## SCO2637 Serine protease (Putative secreted protein) in Streptomyces coelicolor

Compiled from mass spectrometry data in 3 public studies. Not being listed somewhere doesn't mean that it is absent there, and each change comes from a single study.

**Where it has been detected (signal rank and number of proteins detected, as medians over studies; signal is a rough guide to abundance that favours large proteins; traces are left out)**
* cultured cells  #750 of 1800 (3 studies, 740 to 1100)

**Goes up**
* strain 2H1I vs wild type [Streptomyces coelicolor colonies grown on SFM agar]: 3.3-fold (n=3)
* strain 8H1B vs wild type [Streptomyces coelicolor colonies grown on SFM agar]: 1.9-fold (n=3)
* strain 9H1A vs wild type [Streptomyces coelicolor colonies grown on SFM agar]: 3.7-fold (n=3)
* strain 9H1B vs wild type [Streptomyces coelicolor colonies grown on SFM agar]: 1.7-fold (n=3)